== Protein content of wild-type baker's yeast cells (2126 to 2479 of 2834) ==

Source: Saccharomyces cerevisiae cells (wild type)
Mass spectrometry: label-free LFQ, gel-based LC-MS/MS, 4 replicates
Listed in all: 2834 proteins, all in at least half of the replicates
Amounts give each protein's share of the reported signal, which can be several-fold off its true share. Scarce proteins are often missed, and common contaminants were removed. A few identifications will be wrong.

Ribonuclease H2 subunit B (RNH202): 14 ppm; Iron transporter SMF3 (SMF3): 14 ppm; Increased recombination centers protein 22 (IRC22): 14 ppm, seen in 3 of 4; Leucine carboxyl methyltransferase 1 (PPM1): 14 ppm; Conserved oligomeric Golgi complex subunit 3 (COG3): 14 ppm; 6-phosphogluconolactonase 4 (SOL4): 14 ppm; SERF-like protein YDL085C-A (YDL085C-A): 14 ppm; Glutathione-specific gamma-glutamylcyclotransferase (GCG1): 14 ppm, seen in 3 of 4; Adenylate cyclase (CYR1): 14 ppm; mRNA transport regulator MTR2 (MTR2): 14 ppm; SEH-associated protein 4 (SEA4): 14 ppm; Succinate dehydrogenase [ubiquinone] iron-sulfur subunit, mitochondrial (SDH2): 14 ppm; Glycine--tRNA ligase 2 (GRS2): 14 ppm, seen in 3 of 4; Serine/threonine protein kinase KIN1 (KIN1): 14 ppm; ISWI one complex protein 3 (IOC3): 14 ppm; Transcription initiation factor IIA subunit 2 (TOA2): 14 ppm; RNA polymerase II subunit B1 CTD phosphatase RTR1 (RTR1): 14 ppm; Coupling of ubiquitin conjugation to ER degradation protein 1 (CUE1): 14 ppm, seen in 3 of 4.
Transcription initiation factor IIB (SUA7): 14 ppm; NEDD8-like protein RUB1 (RUB1): 14 ppm; Transcription regulatory protein SNF12 (SNF12): 14 ppm; Small ribosomal subunit protein mS26 (PET123): 14 ppm; Ubiquitin-conjugating enzyme E2 7 (UBC7): 14 ppm; DNA repair protein RAD51 (RAD51): 14 ppm; Large ribosomal subunit protein mL38 (MRPL35): 14 ppm; ER-derived vesicles protein ERV41 (ERV41): 14 ppm; 3',5'-cyclic-nucleotide phosphodiesterase 1 (PDE1): 14 ppm; NAD-dependent protein deacetylase HST2 (HST2): 14 ppm; Transcriptional activator/repressor GIS1 (GIS1): 14 ppm, seen in 3 of 4; Small ribosomal subunit protein uS3m (VAR1): 14 ppm; Proteasome subunit beta type-3 (PUP3): 14 ppm; Ankyrin repeat-containing protein YGL242C (YGL242C): 14 ppm, seen in 3 of 4; Large ribosomal subunit protein mL60 (MRPL31): 14 ppm, seen in 3 of 4; Biotin synthase, mitochondrial (BIO2): 14 ppm; Altered inheritance of mitochondria protein 24, mitochondrial (AIM24): 14 ppm; DNA polymerase alpha-associated DNA helicase A (HCS1): 14 ppm, seen in 3 of 4.
Alcohol O-acetyltransferase 2 (ATF2): 14 ppm; Bifunctional protein RIB2 (RIB2): 14 ppm; General transcription and DNA repair factor IIH helicase subunit XPD/RAD3 (RAD3): 14 ppm; Protein MLF3 (MLF3): 14 ppm, seen in 3 of 4; Transcription initiation factor IIE subunit alpha (TFA1): 14 ppm; Asparagine synthetase domain-containing protein YML096W (YML096W): 14 ppm; Non-SCF-type F-box protein ROY1 (ROY1): 14 ppm; Pre-rRNA-processing protein TSR2 (TSR2): 14 ppm; Calcium permeable stress-gated cation channel 1 (CSC1): 14 ppm; Verprolin (VRP1): 14 ppm; Protein PEA2 (PEA2): 14 ppm; 2-hydroxyacyl-CoA lyase (PXP1): 14 ppm; Protein SKG3 (SKG3): 13 ppm, seen in 2 of 4; Protein WHI4 (WHI4): 13 ppm; Chitin synthase 3 (CHS3): 13 ppm; BolA-like protein 1 (BOL1): 13 ppm; Conserved oligomeric Golgi complex subunit 1 (COG1): 13 ppm; SAGA complex subunit SPT8 (SPT8): 13 ppm.
Protein OPI10 (OPI10): 13 ppm; Superkiller protein 7 (SKI7): 13 ppm; Peroxisomal membrane protein PEX14 (PEX14): 13 ppm; mRNA export factor GLE2 (GLE2): 13 ppm; Transcriptional activator/repressor MOT3 (MOT3): 13 ppm, seen in 3 of 4; Leu/Val/Ile amino-acid permease (BAP2): 13 ppm; Exosome complex component RRP42 (RRP42): 13 ppm, seen in 3 of 4; Uncharacterized protein YOR238W (YOR238W): 13 ppm; eIF-2-alpha kinase GCN2 (GCN2): 13 ppm; General transcription and DNA repair factor IIH subunit TFB6 (TFB6): 13 ppm; Protein interacting with Hsp90 1 (PIH1): 13 ppm; Protein DOS2 (DOS2): 13 ppm; 26S proteasome regulatory subunit RPN14 (RPN14): 13 ppm; Mediator of RNA polymerase II transcription subunit 7 (MED7): 13 ppm, seen in 3 of 4; Monothiol glutaredoxin-4 (GRX4): 13 ppm; MIOREX complex component 12 (MRX12): 13 ppm; 26S proteasome complex subunit SEM1 (SEM1): 13 ppm; Ubiquitin-like modifier HUB1 (HUB1): 13 ppm, seen in 3 of 4.
Regulatory protein SWI6 (SWI6): 13 ppm; Pheromone alpha factor receptor (STE2): 13 ppm; Cytoplasmic tRNA 2-thiolation protein 2 (NCS2): 13 ppm; Signal recognition particle receptor subunit beta (SRP102): 13 ppm, seen in 3 of 4; Family of serine hydrolases 2 (FSH2): 13 ppm; Protein MPE1 (MPE1): 13 ppm; Guanine nucleotide-binding protein subunit beta (STE4): 13 ppm; CRAL-TRIO domain-containing protein YKL091C (YKL091C): 13 ppm; Vacuolar protein sorting-associated protein 9 (VPS9): 13 ppm; GPI ethanolamine phosphate transferase 1 (MCD4): 13 ppm; General negative regulator of transcription subunit 2 (CDC36): 13 ppm; Alcohol dehydrogenase 5 (ADH5): 13 ppm; GTPase-activating protein GYP1 (GYP1): 13 ppm, seen in 3 of 4; Cytoplasmic tRNA 2-thiolation protein 1 (NCS6): 13 ppm; 3',5'-cyclic-nucleotide phosphodiesterase 2 (PDE2): 13 ppm; Histone deacetylase HDA1 (HDA1): 13 ppm; Large ribosomal subunit protein mL67 (MHR1): 13 ppm; Exocyst complex component SEC10 (SEC10): 12 ppm.
tRNA threonylcarbamoyladenosine dehydratase 1 (TCD1): 12 ppm; Vacuolar protein sorting-associated protein 53 (VPS53): 12 ppm; Exosome complex component RRP40 (RRP40): 12 ppm; Lysophosphatidic acid:oleoyl-CoA acyltransferase 1 (LOA1): 12 ppm; Exosome complex component RRP46 (RRP46): 12 ppm, seen in 3 of 4; Small ribosomal subunit protein uS19m (RSM19): 12 ppm; 3-methyl-2-oxobutanoate hydroxymethyltransferase (ECM31): 12 ppm; Protein SCO1, mitochondrial (SCO1): 12 ppm; Probable prephenate dehydratase (PHA2): 12 ppm; Sorting nexin-3 (SNX3): 12 ppm; Ribosome biogenesis protein UTP30 (UTP30): 12 ppm; Sorting assembly machinery 35 kDa subunit (SAM35): 12 ppm; Dolichyl-phosphate-mannose--protein mannosyltransferase 3 (PMT3): 12 ppm; Pre-mRNA-splicing factor PRP11 (PRP11): 12 ppm; Mitochondrial outer membrane protein OM14 (OM14): 12 ppm; Transcription elongation factor SPT4 (SPT4): 12 ppm; Sorting assembly machinery 50 kDa subunit (SAM50): 12 ppm; ADP-ribosylation factor-binding protein GGA1 (GGA1): 12 ppm.
Cell division control protein 1 (CDC1): 12 ppm; Beta-glucan synthesis-associated protein KRE6 (KRE6): 12 ppm; Endopolyphosphatase (PPN1): 12 ppm; Chromatin modification-related protein EAF3 (EAF3): 12 ppm; Pre-mRNA-splicing factor RSE1 (RSE1): 12 ppm; LSM1-LSM7 complex subunit LSM1 (LSM1): 12 ppm; Uncharacterized protein YPL067C (YPL067C): 12 ppm; Delta(14)-sterol reductase ERG24 (ERG24): 12 ppm; Chitin synthase 1 (CHS1): 12 ppm, seen in 3 of 4; Serine/threonine-protein kinase KSP1 (KSP1): 12 ppm, seen in 3 of 4; Sugar utilization regulatory protein IMP2 (IMP2'): 12 ppm; Non-histone chromosomal protein 6B (NHP6B): 12 ppm, seen in 2 of 4; Altered inheritance of mitochondria protein 46, mitochondrial (AIM46): 12 ppm; Stress response protein NST1 (NST1): 12 ppm; 3-oxoacyl-[acyl-carrier-protein] synthase homolog (CEM1): 12 ppm; Protein PSP1 (PSP1): 12 ppm; tRNA(His) guanylyltransferase (THG1): 12 ppm, seen in 3 of 4; Hydroxymethylpyrimidine/phosphomethylpyrimidine kinase THI20 (THI20): 12 ppm, seen in 3 of 4.
ATP-dependent rRNA helicase SPB4 (SPB4): 12 ppm; rRNA biogenesis protein RRP36 (RRP36): 12 ppm; DNA polymerase epsilon subunit C (DPB3): 12 ppm; Cell membrane protein YLR413W (YLR413W): 12 ppm; Lysophospholipase NTE1 (NTE1): 12 ppm; COX assembly mitochondrial protein 2 (CMC2): 12 ppm; Lysine-specific permease (LYP1): 12 ppm; Phosducin-like protein 1 (PLP1): 12 ppm; Putative pyridoxal kinase BUD17 (BUD17): 12 ppm; Iron transport multicopper oxidase FET3 (FET3): 12 ppm, seen in 2 of 4; HSP70 co-chaperone SNL1 (SNL1): 12 ppm; Transposon Ty1-OL Gag-Pol polyprotein (TY1B-OL): 11 ppm; Histone-lysine N-methyltransferase, H3 lysine-36 specific (SET2): 11 ppm; AP-3 complex subunit mu (APM3): 11 ppm; Aspartic proteinase MKC7 (MKC7): 11 ppm; ATP-dependent permease MDL2, mitochondrial (MDL2): 11 ppm; Eisosome protein SEG1 (SEG1): 11 ppm; Structural maintenance of chromosomes protein 4 (SMC4): 11 ppm.
Chromatin structure-remodeling complex subunit RSC1 (RSC1): 11 ppm; Ubiquitin carboxyl-terminal hydrolase 8 (UBP8): 11 ppm; Ubiquinone biosynthesis protein COQ9, mitochondrial (COQ9): 11 ppm; Transcription elongation factor 1 (ELF1): 11 ppm; Target of rapamycin complex 1 subunit TCO89 (TCO89): 11 ppm; Protein FMP27, mitochondrial (FMP27): 11 ppm; Trafficking protein particle complex subunit 23 (TRS23): 11 ppm; Mitochondrial hydrolase YKR070W (YKR070W): 11 ppm; Uncharacterized protein YDR476C (YDR476C): 11 ppm; tRNA wybutosine-synthesizing protein 4 (PPM2): 11 ppm; Ubiquitin-conjugating enzyme E2-34 kDa (CDC34): 11 ppm; Vacuolar protein sorting-associated protein 68 (VPS68): 11 ppm; Dehydrodolichyl diphosphate synthase complex subunit NUS1 (NUS1): 11 ppm; Protein MEH1 (MEH1): 11 ppm; Dicarboxylic amino acid permease (DIP5): 11 ppm; Replication factor A protein 3 (RFA3): 11 ppm; mRNA cleavage and polyadenylation factor CLP1 (CLP1): 11 ppm; Protein transport protein SEC9 (SEC9): 11 ppm.
Ubiquitin carboxyl-terminal hydrolase YUH1 (YUH1): 11 ppm; Fructose-2,6-bisphosphatase (FBP26): 11 ppm; Transcription initiation factor TFIID subunit 8 (TAF8): 11 ppm; rRNA-processing protein UTP23 (UTP23): 11 ppm; Small ribosomal subunit protein bS21m (MRP21): 11 ppm; Sister chromatid cohesion protein 2 (SCC2): 11 ppm; DNA repair protein RAD1 (RAD1): 11 ppm, seen in 3 of 4; Cell division control protein 24 (CDC24): 11 ppm; Structural maintenance of chromosomes protein 2 (SMC2): 11 ppm; Calcium-binding protein NCS-1 (FRQ1): 11 ppm; Choline/ethanolaminephosphotransferase 1 (EPT1): 11 ppm; Serine/threonine-protein kinase KIN2 (KIN2): 11 ppm; E3 ubiquitin-protein ligase PEP5 (PEP5): 11 ppm; Probable alcohol acetyltransferase (IMO32): 11 ppm; U3 small nucleolar ribonucleoprotein protein IMP3 (IMP3): 11 ppm; GTP-binding protein GTR2 (GTR2): 11 ppm; Transmembrane 9 superfamily member 3 (TMN3): 11 ppm, seen in 3 of 4; Auxilin-like clathrin uncoating factor SWA2 (SWA2): 11 ppm.
Citrate synthase, peroxisomal (CIT2): 11 ppm, seen in 3 of 4; Mitogen-activated protein kinase KSS1 (KSS1): 11 ppm; Transcriptional repressor OPI1 (OPI1): 11 ppm; Trafficking protein particle complex subunit 31 (TRS31): 11 ppm; Dihydrosphingosine 1-phosphate phosphatase LCB3 (LCB3): 11 ppm, seen in 3 of 4; Vacuolar import and degradation protein 22 (VID22): 11 ppm, seen in 3 of 4; Nucleus-vacuole junction protein 1 (NVJ1): 11 ppm; Protein ATP12, mitochondrial (ATP12): 11 ppm; Bud site selection protein 3 (BUD3): 11 ppm; Small nuclear ribonucleoprotein-associated protein B (SMB1): 11 ppm; HAT1-interacting factor 1 (HIF1): 11 ppm; Uncharacterized protein YJL049W (YJL049W): 11 ppm; Pre-mRNA-processing factor 39 (PRP39): 10 ppm; L-threo-3-hydroxyaspartate ammonia-lyase (SRY1): 10 ppm; 60S ribosome subunit biogenesis protein NOP8 (NOP8): 10 ppm; Protein LTV1 (LTV1): 10 ppm; ATF/CREB activator 2 (CST6): 10 ppm; Carrier protein YMC2, mitochondrial (YMC2): 10 ppm.
Low-affinity glucose transporter HXT3 (HXT3): 10 ppm; Protein HIR2 (HIR2): 10 ppm; Mitogen-activated protein kinase FUS3 (FUS3): 10 ppm; FAD-linked sulfhydryl oxidase ERV2 (ERV2): 10 ppm, seen in 3 of 4; Purine-cytosine permease FCY2 (FCY2): 10 ppm, seen in 3 of 4; SWI5-dependent HO expression protein 4 (SHE4): 10 ppm; CWF19-like protein DRN1 (DRN1): 10 ppm; DNA polymerase delta catalytic subunit (POL3): 10 ppm; GID complex subunit 7 (GID7): 10 ppm; Casein kinase I homolog 1 (YCK1): 10 ppm, seen in 3 of 4; SWR1-complex protein 5 (SWC5): 10 ppm; Protein ECM21 (ECM21): 10 ppm; Protein-lysine N-methyltransferase EFM2 (EFM2): 10 ppm, seen in 3 of 4; Polyamine transporter 3 (TPO3): 10 ppm; Ino eighty subunit 3 (IES3): 10 ppm, seen in 3 of 4; Nicotinamide/nicotinic acid mononucleotide adenylyltransferase 1 (NMA1): 10 ppm; Cytochrome c oxidase subunit 5A, mitochondrial (COX5A): 10 ppm, seen in 3 of 4; Dolichyl pyrophosphate Glc1Man9GlcNAc2 alpha-1,3-glucosyltransferase (ALG8): 10 ppm.
Transcription initiation factor TFIID subunit 11 (TAF11): 10 ppm; MICOS complex subunit MIC10 (MIC10): 10 ppm; Oligoribonuclease, mitochondrial (REX2): 9.8 ppm; Peptidyl-tRNA hydrolase 2 (PTH2): 9.8 ppm; Leucine--tRNA ligase, mitochondrial (NAM2): 9.8 ppm; DBF2 kinase activator protein MOB1 (MOB1): 9.8 ppm, seen in 3 of 4; NAP1-binding protein 2 (NBP2): 9.8 ppm, seen in 3 of 4; Protein farnesyltransferase subunit beta (RAM1): 9.8 ppm; Mitochondrial fission 1 protein (FIS1): 9.8 ppm; Altered inheritance of mitochondria protein 18, mitochondrial (AIM18): 9.8 ppm; SAGA complex subunit ADA2 (ADA2): 9.8 ppm; Iron transporter FTH1 (FTH1): 9.8 ppm; Probable glutamine amidotransferase DUG3 (DUG3): 9.8 ppm; Histone acetyltransferase GCN5 (GCN5): 9.7 ppm; Copper transport protein CTR1 (CTR1): 9.7 ppm, seen in 3 of 4; Geranylgeranyl pyrophosphate synthase BTS1 (BTS1): 9.7 ppm; Cyclin CCL1 (CCL1): 9.7 ppm; Ergosterol biosynthesis protein 29 (ERG29): 9.7 ppm.
Protein OS-9 homolog (YOS9): 9.7 ppm, seen in 3 of 4; Ribosome-recycling factor, mitochondrial (RRF1): 9.6 ppm; Cytidine deaminase (CDD1): 9.6 ppm, seen in 3 of 4; Protein SLM4 (SLM4): 9.6 ppm; Increased recombination centers protein 21 (IRC21): 9.6 ppm, seen in 3 of 4; Uncharacterized protein YML020W (YML020W): 9.6 ppm; Large ribosomal subunit protein eL22B (RPL22B): 9.5 ppm, seen in 3 of 4; BEM1-interacting protein 1 (BOI1): 9.5 ppm; DNA replication licensing factor MCM7 (MCM7): 9.4 ppm; Mitochondrial acidic protein MAM33 (MAM33): 9.4 ppm, seen in 3 of 4; Protein NNF2 (NNF2): 9.4 ppm, seen in 3 of 4; Endochitinase (CTS1): 9.4 ppm, seen in 2 of 4; Probable mannosyltransferase KTR7 (KTR7): 9.3 ppm; Mitochondrial import receptor subunit TOM22 (TOM22): 9.3 ppm, seen in 3 of 4; Signal peptidase complex catalytic subunit SEC11 (SEC11): 9.3 ppm; Flavin carrier protein 2 (FLC2): 9.3 ppm; Uncharacterized protein YPL245W (YPL245W): 9.3 ppm; Large ribosomal subunit protein uL11m (MRPL19): 9.2 ppm.
Serine/threonine-protein kinase PKH1 (PKH1): 9.2 ppm; Mitochondrial ATPase complex subunit ATP10 (ATP10): 9.2 ppm; Ribonucleases P/MRP protein subunit POP1 (POP1): 9.2 ppm; Sister chromatid cohesion protein 1 (MCD1): 9.1 ppm; Inner nuclear membrane protein HEH2 (HEH2): 9.1 ppm; Epsin-1 (ENT1): 9.1 ppm; GTPase-activating protein GYP7 (GYP7): 9.1 ppm; Endoplasmic reticulum junction formation protein lunapark (LNP1): 9 ppm; Uncharacterized protein YML119W (YML119W): 9 ppm; Autophagy-related protein 18 (ATG18): 9 ppm, seen in 3 of 4; Transcriptional regulator CRZ1 (CRZ1): 9 ppm; Barrierpepsin (BAR1): 9 ppm, seen in 3 of 4; Protein kinase-like protein SCY1 (SCY1): 9 ppm; Low-affinity phosphate transporter PHO90 (PHO90): 9 ppm; Peptidyl-prolyl cis-trans isomerase CYP8 (CPR8): 8.9 ppm, seen in 3 of 4; Phosphatase DCR2 (DCR2): 8.9 ppm; Alcohol dehydrogenase 4 (ADH4): 8.9 ppm, seen in 3 of 4; Iron-sulfur clusters transporter ATM1, mitochondrial (ATM1): 8.9 ppm.
Large ribosomal subunit protein uL30m (MRPL33): 8.9 ppm, seen in 3 of 4; Bud emergence protein 1 (BEM1): 8.9 ppm; Serine/threonine-protein kinase YPK3 (YPK3): 8.9 ppm; Mitochondrial zinc maintenance protein 1, mitochondrial (MZM1): 8.8 ppm; Chitin synthase regulator SKT5 (SKT5): 8.8 ppm, seen in 3 of 4; Mitochondrial pyrimidine nucleotide transporter RIM2 (RIM2): 8.8 ppm, seen in 3 of 4; Assembly-complementing factor 4 (ACF4): 8.8 ppm; Ergosterol biosynthetic protein 28 (ERG28): 8.8 ppm, seen in 3 of 4; Protein COS8 (COS8/COS1/YIR043C/…): 8.7 ppm; Protein transport protein SEC22 (SEC22): 8.7 ppm; Protein PDC2 (PDC2): 8.7 ppm, seen in 3 of 4; Serine/threonine-protein kinase PTK2/STK2 (PTK2): 8.7 ppm; Vacuolar morphogenesis protein 7 (VAM7): 8.6 ppm, seen in 3 of 4; ER-localized J domain-containing protein 5 (ERJ5): 8.6 ppm, seen in 3 of 4; Zinc-dependent endopolyphosphatase (PPN2): 8.5 ppm; Mitochondrial import inner membrane translocase subunit TIM21 (TIM21): 8.5 ppm; Cleavage factor two protein 2 (CFT2): 8.4 ppm; Membrane-bound O-acyltransferase GUP1 (GUP1): 8.4 ppm.
Mitochondrial inner membrane protein OXA1 (OXA1): 8.4 ppm; Large ribosomal subunit protein mL59 (MRPL25): 8.4 ppm; Uncharacterized ATP-dependent helicase IRC5 (IRC5): 8.4 ppm; RNA polymerase II subunit A C-terminal domain phosphatase (FCP1): 8.4 ppm; Kynurenine formamidase (BNA7): 8.4 ppm, seen in 3 of 4; Mediator of RNA polymerase II transcription subunit 3 (PGD1): 8.3 ppm; THO complex subunit THP2 (THP2): 8.3 ppm, seen in 3 of 4; Probable thioesterase YBR096W (YBR096W): 8.3 ppm; Golgi apyrase (YND1): 8.3 ppm; Serine/threonine-protein kinase RIO1 (RIO1): 8.3 ppm, seen in 3 of 4; Translation machinery-associated protein 7 (TMA7): 8.3 ppm, seen in 2 of 4; 3-ketodihydrosphingosine reductase TSC10 (TSC10): 8.3 ppm; Restriction of telomere capping protein 3 (RTC3): 8.3 ppm; DNA polymerase epsilon subunit B (DPB2): 8.3 ppm; Phosphoglycerate mutase 2 (GPM2): 8.2 ppm; Signal peptidase complex subunit 1 (SPC1): 8.2 ppm, seen in 3 of 4; Outer spore wall protein 7 (OSW7): 8.2 ppm; RQC trigger complex subunit CUE3 (CUE3): 8.2 ppm.
Autophagy-related protein 8 (ATG8): 8.2 ppm, seen in 3 of 4; Small ribosomal subunit protein uS15m (MRPS28): 8.2 ppm, seen in 3 of 4; Thiamine transporter (THI7): 8.2 ppm; Ribonuclease H2 subunit A (RNH201): 8.1 ppm; NAD-dependent histone deacetylase SIR2 (SIR2): 8.1 ppm, seen in 3 of 4; LSM complex subunit LSM3 (LSM3): 8.1 ppm; Vacuolar amino acid transporter 1 (AVT1): 8 ppm; Transcription factor tau 55 kDa subunit (TFC7): 8 ppm; Vacuolar protein sorting-associated protein 33 (VPS33): 8 ppm; NuA3 HAT complex component PDP3 (PDP3): 8 ppm; Zinc finger protein MSN4 (MSN4): 8 ppm; Condensin complex subunit 1 (YCS4): 7.9 ppm; Proteasome chaperone 4 (POC4): 7.9 ppm; Dolichyl-phosphate-mannose--protein mannosyltransferase 6 (PMT6): 7.9 ppm; Cullin-associated NEDD8-dissociated protein 1 homolog (LAG2): 7.9 ppm, seen in 3 of 4; Pre-mRNA-splicing factor SYF2 (SYF2): 7.9 ppm; Inositol monophosphatase 2 (INM2): 7.9 ppm, seen in 3 of 4; Ribonucleases P/MRP protein subunit POP6 (POP6): 7.9 ppm, seen in 3 of 4.
Protein SBE22 (SBE22): 7.9 ppm; Uridine permease (FUI1): 7.9 ppm, seen in 3 of 4; DASH complex subunit DAM1 (DAM1): 7.9 ppm; GPI transamidase component GAA1 (GAA1): 7.8 ppm, seen in 2 of 4; RNA polymerase II assembly factor RTP1 (RTP1): 7.8 ppm; Kinetochore protein NDC80 (NDC80): 7.8 ppm; Transcription initiation factor TFIID subunit 1 (TAF1): 7.8 ppm, seen in 3 of 4; Protein NSG2 (NSG2): 7.8 ppm; SVF1-like protein YDR222W (YDR222W): 7.8 ppm; Protein DML1 (DML1): 7.8 ppm; Pre-mRNA-splicing ATP-dependent RNA helicase PRP28 (PRP28): 7.7 ppm; Protein FMP42 (FMP42): 7.7 ppm; SNF1 protein kinase subunit beta-3 (GAL83): 7.7 ppm; Sporulation protein RMD1 (RMD1): 7.7 ppm; Non-histone protein 10 (NHP10): 7.7 ppm, seen in 3 of 4; Large ribosomal subunit protein mL43 (MRPL51): 7.6 ppm, seen in 3 of 4; Guanine nucleotide exchange factor subunit RIC1 (RIC1): 7.6 ppm; SAGA complex subunit SPT20 (SPT20): 7.6 ppm.
Regulatory protein SIR3 (SIR3): 7.6 ppm; Cop9 signalosome complex subunit 12 (CSN12): 7.6 ppm, seen in 3 of 4; Vacuolar protein sorting-associated protein IST1 (IST1): 7.6 ppm; Silencing boundary-establishment protein FUB1 (FUB1): 7.6 ppm, seen in 3 of 4; U1 small nuclear ribonucleoprotein A (MUD1): 7.5 ppm; Protein SRN2 (SRN2): 7.5 ppm, seen in 3 of 4; Uncharacterized protein YNL011C (YNL011C): 7.5 ppm; Vacuolar amino acid transporter 7 (AVT7): 7.5 ppm, seen in 3 of 4; Protein SHQ1 (SHQ1): 7.5 ppm; Large ribosomal subunit protein uL2m (RML2): 7.5 ppm; SIR4-interacting protein SIF2 (SIF2): 7.4 ppm, seen in 3 of 4; Centromere DNA-binding protein complex CBF3 subunit A (CBF2): 7.4 ppm, seen in 3 of 4.